## yfmF Fe(3+)-citrate import ATP-binding protein YfmF, Bacillus subtilis

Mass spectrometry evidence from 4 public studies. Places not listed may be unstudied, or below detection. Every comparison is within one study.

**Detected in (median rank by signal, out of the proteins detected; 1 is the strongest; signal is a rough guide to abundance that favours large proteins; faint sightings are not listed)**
  cultured cells — #1000 of 1700 (3 studies, 750 to 1200)
  pellicle biofilm — #1500 of 2500 (1 study)

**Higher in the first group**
  Bacillus subtilis PY79 wild-type cells; 3% ethanol (60 min) vs untreated: 1.8-fold (n=3)
  Bacillus subtilis PY79 cells with clean deletion of rsbRA-rsbS and all other stressosome components; 3% ethanol (60 min) vs untreated, in stressosome deletion strain: 1.6-fold (n=3)